== ENOPH1 Enolase-phosphatase E1 in Equus caballus ==

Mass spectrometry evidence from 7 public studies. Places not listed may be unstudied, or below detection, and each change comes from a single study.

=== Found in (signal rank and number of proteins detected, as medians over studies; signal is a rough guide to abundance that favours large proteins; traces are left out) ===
common digital extensor tendon — no. 970 of 3800 (1 study)
articular cartilage — no. 930 of 3000 (1 study)
superficial digital flexor tendon — no. 1200 of 4600 (1 study)
deep digital flexor tendon — no. 1200 of 3900 (1 study)
myofibroblasts — no. 1100 of 3200 (1 study)
left ventricle — no. 1300 of 3600 (2 studies, 870 to 1700)
left atrium — no. 1200 of 3100 (3 studies, 970 to 1400)
endometrium — no. 1000 of 2000 (1 study)
right atrium — no. 1400 of 3900 (2 studies, 1100 to 1700)
right ventricle — no. 1600 of 4600 (1 study)